## Escherichia coli nrdB – Ribonucleoside-diphosphate reductase 1 subunit beta

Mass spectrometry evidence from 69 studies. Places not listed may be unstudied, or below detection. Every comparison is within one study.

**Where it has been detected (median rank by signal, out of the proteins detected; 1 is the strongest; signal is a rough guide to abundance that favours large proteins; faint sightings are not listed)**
  cultured cells (Escherichia coli with Escherichia virus T7): no. 410 of 2700 (1 study)
  bdelloplasts (Escherichia coli with Bdellovibrio bacteriovorus): no. 210 of 670 (1 study)
  cultured cells (Escherichia coli with Escherichia phage hildybeyeler): no. 530 of 2400 (1 study)
  cultured cells: no. 500 of 1700 (58 studies, middle half 410 to 630)
  biofilm: no. 570 of 2100 (2 studies, 550 to 590)
  cultured cells (Escherichia coli with Piromyces finnis): no. 530 of 1600 (1 study)
  adhered cells: no. 700 of 1000 (1 study)
  SNU-C5 cells (Homo sapiens with Escherichia coli): no. 5500 of 9100 (1 study)

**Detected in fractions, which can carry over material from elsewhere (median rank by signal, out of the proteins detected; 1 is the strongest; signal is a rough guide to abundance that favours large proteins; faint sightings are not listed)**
  cultured cells, membrane vesicles: no. 160 of 1500 (1 study)
  cultured cells, membrane vesicles, gradient fraction 8: no. 190 of 2000 (1 study)
  culture medium (Escherichia phage lambda with Escherichia coli): no. 170 of 1500 (1 study)
  cultured cells, membrane vesicles, gradient fraction 7: no. 260 of 2000 (1 study)
  cultured cells, membranes: no. 260 of 2000 (1 study)
  cultured cells, soluble high molecular weight fraction: no. 260 of 1800 (1 study)
  cultured cells, membrane vesicles, gradient fraction 11: no. 330 of 1900 (1 study)
  cultured cells, membrane vesicles, gradient fraction 6: no. 340 of 2000 (1 study)
  cultured cells, soluble fraction: no. 470 of 2100 (1 study)
  cultured cells, membrane vesicles, gradient fraction 5: no. 460 of 2000 (1 study)
  cultured cells, membrane vesicles, gradient fraction 4: no. 580 of 2000 (1 study)

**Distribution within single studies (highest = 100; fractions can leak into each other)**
  fractions of cultured cells: membrane vesicles, gradient fraction 8 100, membrane vesicles 93, membrane vesicles, gradient fraction 7 75, membranes 73, down to membrane vesicles, gradient fraction 3 28

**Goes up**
  aerobic vs anaerobic growth, wild type [uropathogenic Escherichia coli CFT073 cells grown in MOPS glucose minimal medium]: 1.8-fold (n=3)
  aerobic vs anaerobic growth, wild type [Escherichia coli K-12 MG1655 cells grown in MOPS glucose minimal medium]: 1.8-fold (n=3)
  hfq deletion vs wild type [Escherichia coli K-12 MG1655 cells grown in Gutnick minimal medium and nitrogen-starved for 24 h]: 1.5-fold (n=3)
  nitroxoline-resistant mutant M7 vs wild type [Escherichia coli ATCC 25922 grown to early stationary phase in Mueller-Hinton broth]: 1.6-fold (n=4)
  corramycin (0.125x MIC) vs DMSO [Escherichia coli ATCC 25922 cells grown in LB to early stationary phase]: 1.5-fold (n=4)
  strain LY177 vs strain BW25113, both in glucose [Escherichia coli cells grown in M9 minimal medium]: 1.6-fold (n=3)
  EPEC-0 infection (2 h) vs uninfected [human SNU-C5 colorectal cancer cells]: 5-fold (n=2)
  EPEC-1 infection (2 h) vs uninfected [human SNU-C5 colorectal cancer cells]: 21-fold (n=2)
  EPEC-2 infection (2 h) vs uninfected [human SNU-C5 colorectal cancer cells]: 18-fold (n=2)
  EPEC-1 TirAA infection (2 h) vs uninfected [human SNU-C5 colorectal cancer cells]: 25-fold (n=2)

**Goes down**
  periplasmic hGH production (DsbA signal peptide) vs empty vector [Escherichia coli W3110 Δrha cells carrying a rhamnose-inducible expression vector, grown in LB]: 1.7-fold (n=3)
  sdsR deletion vs wild type [Escherichia coli K-12 MG1655 cells grown in Gutnick minimal medium and nitrogen-starved for 24 h]: 1.6-fold (n=3)